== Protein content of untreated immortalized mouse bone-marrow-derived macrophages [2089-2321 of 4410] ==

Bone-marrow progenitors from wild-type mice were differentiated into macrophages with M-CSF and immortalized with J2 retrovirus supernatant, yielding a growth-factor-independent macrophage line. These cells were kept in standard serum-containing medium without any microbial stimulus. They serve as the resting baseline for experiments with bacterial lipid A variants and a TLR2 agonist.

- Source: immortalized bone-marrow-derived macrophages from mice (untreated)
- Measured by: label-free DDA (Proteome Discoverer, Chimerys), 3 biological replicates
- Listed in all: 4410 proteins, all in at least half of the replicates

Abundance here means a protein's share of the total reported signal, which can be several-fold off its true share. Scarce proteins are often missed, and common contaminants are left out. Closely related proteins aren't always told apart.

- Dynll1 [P63168] | 39 ppm
- Ppp1r21 [Q3TDD9] | 39 ppm
- Kdm3b [Q6ZPY7] | 39 ppm
- Pex14 [Q9R0A0] | 39 ppm
- Ptpn7 [Q8BUM3] | 39 ppm
- Lypla2 [Q9WTL7] | 39 ppm
- Parn [Q8VDG3] | 39 ppm
- Clpp [O88696] | 39 ppm
- Osbpl8 [B9EJ86] | 39 ppm
- Vav3 [Q9R0C8] | 39 ppm
- Dis3l2 [Q8CI75] | 39 ppm
- Hirip3 [Q8BLH7] | 39 ppm
- Nutf2 [P61971] | 39 ppm
- Dbt [P53395] | 39 ppm
- Adissp [Q9D1K7] | 39 ppm
- Tars2 [Q3UQ84] | 39 ppm
- Nelfa [Q8BG30] | 39 ppm
- Rnps1 [Q99M28] | 39 ppm
- Ccdc9 [Q8VC31] | 39 ppm
- Tmf1 [B9EKI3] | 39 ppm
- Mmut [P16332] | 39 ppm
- Exosc4 [Q921I9] | 39 ppm
- Ppp2r5e [Q61151] | 39 ppm
- U2af1 [Q9D883] | 39 ppm
- Ints3 [Q7TPD0] | 39 ppm
- Mre11 [Q61216] | 39 ppm
- Bcat1 [P24288] | 39 ppm
- Asap1 [Q9QWY8] | 39 ppm
- Zc3h15 [Q3TIV5] | 39 ppm
- Ppwd1 [Q8CEC6] | 38 ppm
- Ctbp1 [O88712] | 38 ppm
- Psme3ip1 [Q91WE2] | 38 ppm
- Zc3h14 [Q8BJ05] | 38 ppm
- Tbk1 [Q9WUN2] | 38 ppm
- Rcl1 [Q9JJT0] | 38 ppm
- Atp5me [Q06185] | 38 ppm
- Lxn [P70202] | 38 ppm
- Prkag1 [O54950] | 38 ppm
- Edf1 [Q9JMG1] | 38 ppm
- Phpt1 [Q9DAK9] | 38 ppm
- Specc1l [Q2KN98] | 38 ppm
- Mrps9 [Q9D7N3] | 38 ppm
- Hectd3 [Q3U487] | 38 ppm
- Thyn1 [Q91YJ3] | 38 ppm
- Map4 [P27546] | 38 ppm
- Pold2 [O35654] | 38 ppm
- Rab8a [P55258] | 38 ppm
- Vma22 [Q8VE99] | 38 ppm
- Htt [P42859] | 38 ppm
- Pih1d1 [Q9CQJ2] | 38 ppm
- Pgm3 [Q9CYR6] | 38 ppm
- Brd2 [Q7JJ13] | 38 ppm
- Tial1 [P70318] | 38 ppm
- Txndc17 [Q9CQM5] | 38 ppm
- Commd5 [Q8R395] | 38 ppm
- Osbp [Q3B7Z2] | 38 ppm
- Cwf19l1 [Q8CI33] | 38 ppm
- Polr1c [P52432] | 38 ppm
- Gtf2i [Q9ESZ8] | 37 ppm
- Emc2 [Q9CRD2] | 37 ppm
- Nup188 [Q6ZQH8] | 37 ppm
- Hectd1 [Q69ZR2] | 37 ppm
- Ech1 [O35459] | 37 ppm
- Med17 [Q8VCD5] | 37 ppm
- Arhgap10 [Q6Y5D8] | 37 ppm
- Q6PIU9 – Uncharacterized protein FLJ45252 homolog | 37 ppm
- Trex1 [Q91XB0] | 37 ppm
- Rgs10 [Q9CQE5] | 37 ppm
- Cog3 [Q8CI04] | 37 ppm
- Rcn2 [Q8BP92] | 37 ppm
- Xpo4 [Q9ESJ0] | 37 ppm
- Cpeb4 [Q7TN98] | 37 ppm
- Pum2 [Q80U58] | 37 ppm
- Prpf38b [Q80SY5] | 37 ppm
- Nrbp1 [Q99J45] | 37 ppm
- Ncaph2 [Q8BSP2] | 37 ppm
- Prpsap1 [Q9D0M1] | 37 ppm
- Pym1 [Q8CHP5] | 37 ppm
- Xiap [Q60989] | 37 ppm
- Rfc3 [Q8R323] | 37 ppm
- Heatr5a [Q5PRF0] | 37 ppm
- Stxbp1 [O08599] | 37 ppm
- Gmfg [Q9ERL7] | 37 ppm
- Poldip3 [Q8BG81] | 37 ppm
- Wapl [Q65Z40] | 37 ppm
- Mbnl2 [Q8C181] | 37 ppm
- Exoc3 [Q6KAR6] | 36 ppm
- Pqbp1 [Q91VJ5] | 36 ppm
- Pspc1 [Q8R326] | 36 ppm
- Ssr4 [Q62186] | 36 ppm
- Sec23a [Q01405] | 36 ppm
- Cnot9 [Q9JKY0] | 36 ppm
- Dido1 [Q8C9B9] | 36 ppm
- Rpl7l1 [Q9D8M4] | 36 ppm
- Utp18 [Q5SSI6] | 36 ppm
- Pcca [Q91ZA3] | 36 ppm
- Lsm14a [Q8K2F8] | 36 ppm
- Commd8 [Q9CZG3] | 36 ppm
- Exosc6 [Q8BTW3] | 36 ppm
- Necap2 [Q9D1J1] | 36 ppm
- Mrps34 [Q9JIK9] | 36 ppm
- Tjp2 [Q9Z0U1] | 36 ppm
- Mrpl37 [Q921S7] | 36 ppm
- Abraxas2 [Q3TCJ1] | 36 ppm
- Nit1 [Q8VDK1] | 36 ppm
- Dnajc2 [P54103] | 36 ppm
- Dnaaf10 [Q8BGF3] | 36 ppm
- Srp9 [P49962] | 36 ppm
- Ppil3 [Q9D6L8] | 36 ppm
- Anks1a [P59672] | 36 ppm
- Ubash3b [Q8BGG7] | 36 ppm
- Thoc5 [Q8BKT7] | 36 ppm
- Gatd1 [Q8BFQ8] | 36 ppm
- Prpf38a [Q4FK66] | 36 ppm
- Snrpb2 [Q9CQI7] | 36 ppm
- Armc1 [Q9D7A8] | 36 ppm
- Klhdc4 [Q921I2] | 36 ppm
- Kntc1 [Q8C3Y4] | 36 ppm
- Eipr1 [Q8K0G5] | 35 ppm
- Klc4 [Q9DBS5] | 35 ppm
- Wdfy2 [Q8BUB4] | 35 ppm
- Akr7a2 [Q8CG76] | 35 ppm
- Ppie [Q9QZH3] | 35 ppm
- Dync1li2 [Q6PDL0] | 35 ppm
- Rbm15 [Q0VBL3] | 35 ppm
- Timm50 [Q9D880] | 35 ppm
- Dr1 [Q91WV0] | 35 ppm
- Hgsnat [Q3UDW8] | 35 ppm
- Exosc9 [Q9JHI7] | 35 ppm
- Setd2 [E9Q5F9] | 35 ppm
- Snx30 [Q8CE50] | 35 ppm
- S100a11 [P50543] | 35 ppm
- Ranbp10 [Q6VN19] | 35 ppm
- Exosc8 [Q9D753] | 35 ppm
- Cep170 [Q6A065] | 35 ppm
- Yars2 [Q8BYL4] | 35 ppm
- Ndufa5 [Q9CPP6] | 35 ppm
- Dhrs4 [Q99LB2] | 35 ppm
- Rnaseh2a [Q9CWY8] | 35 ppm
- Abcb1b [P06795] | 35 ppm
- Nelfb [Q8C4Y3] | 35 ppm
- Lgals9 [O08573] | 35 ppm
- Exosc5 [Q9CRA8] | 35 ppm
- Smarcd2 [Q99JR8] | 35 ppm
- Spag7 [Q7TNE3] | 35 ppm
- Nae1 [Q8VBW6] | 34 ppm
- Polr1a [O35134] | 34 ppm
- Ppp4r1 [Q8K2V1] | 34 ppm
- Vps51 [Q3UVL4] | 34 ppm
- Tbc1d5 [Q80XQ2] | 34 ppm
- Pola1 [P33609] | 34 ppm
- Uck2 [Q99PM9] | 34 ppm
- Noc4l [Q8BHY2] | 34 ppm
- Mpst [Q99J99] | 34 ppm
- Uchl1 [Q9R0P9] | 34 ppm
- Sipa1 [P46062] | 34 ppm
- Ada [P03958] | 34 ppm
- Mapre2 [Q8R001] | 34 ppm
- Aifm1 [Q9Z0X1] | 34 ppm
- Lsm6 [P62313] | 34 ppm
- Irgm1 [Q60766] | 34 ppm
- Pikfyve [Q9Z1T6] | 34 ppm
- Dis3 [Q9CSH3] | 34 ppm
- Utp20 [Q5XG71] | 34 ppm
- Ldlr [P35951] | 34 ppm
- Tsfm [Q9CZR8] | 34 ppm
- Ppm1a [P49443] | 34 ppm
- Tigar [Q8BZA9] | 34 ppm
- Nt5c3b [Q3UFY7] | 34 ppm
- Kgd4 [Q9CQX8] | 34 ppm
- Abcd1 [P48410] | 34 ppm
- Tnfaip8 [Q921Z5] | 34 ppm
- Brk1 [Q91VR8] | 34 ppm
- Snrpg [P62309] | 34 ppm
- Dnaja3 [Q99M87] | 33 ppm
- Isy1 [Q69ZQ2] | 33 ppm
- Mlkl [Q9D2Y4] | 33 ppm
- Nfs1 [Q9Z1J3] | 33 ppm
- Zc3h11a [Q6NZF1] | 33 ppm
- Tbc1d17 [Q8BYH7] | 33 ppm
- Ppp2r1b [Q7TNP2] | 33 ppm
- Nol7 [Q9D7Z3] | 33 ppm
- Tomm20 [Q9DCC8] | 33 ppm
- Ifi35 [Q9D8C4] | 33 ppm
- Psd4 [Q8BLR5] | 33 ppm
- Emb [P21995] | 33 ppm
- Atg3 [Q9CPX6] | 33 ppm
- Rbm4 [Q8C7Q4] | 33 ppm
- Polr3c [Q9D483] | 33 ppm
- Trappc12 [Q8K2L8] | 33 ppm
- Golga4 [Q91VW5] | 33 ppm
- Mrps23 [Q8VE22] | 33 ppm
- Erlin2 [Q8BFZ9] | 33 ppm
- Pola2 [P33611] | 33 ppm
- Smndc1 [Q8BGT7] | 33 ppm
- Ndufa10 [Q99LC3] | 32 ppm
- Dcaf7 [P61963] | 32 ppm
- Ubr2 [Q6WKZ8] | 32 ppm
- Tpp1 [O89023] | 32 ppm
- Vps26c [O35075] | 32 ppm
- Slc38a7 [Q8BWH0] | 32 ppm
- Acap2 [Q6ZQK5] | 32 ppm
- Ppp1r12a [Q9DBR7] | 32 ppm
- Ube2q2 [Q8K2Z8] | 32 ppm
- Armh3 [Q6PD19] | 32 ppm
- Ddx31 [Q6NZQ2] | 32 ppm
- Chmp1a [Q921W0] | 32 ppm
- Cep55 [Q8BT07] | 32 ppm
- Vamp3 [P63024] | 32 ppm
- Sms [P97355] | 32 ppm
- Sh3pxd2b [A2AAY5] | 32 ppm
- Mrps27 [Q8BK72] | 32 ppm
- Paox [Q8C0L6] | 32 ppm
- Arfgap1 [Q9EPJ9] | 32 ppm
- Pak1 [O88643] | 32 ppm
- Rpia [P47968] | 32 ppm
- Cth [Q8VCN5] | 32 ppm
- Mad1l1 [Q9WTX8] | 32 ppm
- Glrx [Q9QUH0] | 32 ppm
- Otulin [Q3UCV8] | 32 ppm
- Cdkn1a [P39689] | 32 ppm
- Raf1 [Q99N57] | 32 ppm
- Rnf40 [Q3U319] | 32 ppm
- Ntpcr [Q9CQA9] | 32 ppm
- Dpy30 [Q99LT0] | 32 ppm
- Tma16 [Q9CR02] | 31 ppm
- Gpd2 [Q64521] | 31 ppm
- Dpp9 [Q8BVG4] | 31 ppm
- Mrps26 [Q80ZS3] | 31 ppm
- Rasal3 [Q8C2K5] | 31 ppm
- Ehbp1l1 [Q99MS7] | 31 ppm
- Sec13 [Q9D1M0] | 31 ppm
- Esf1 [Q3V1V3] | 31 ppm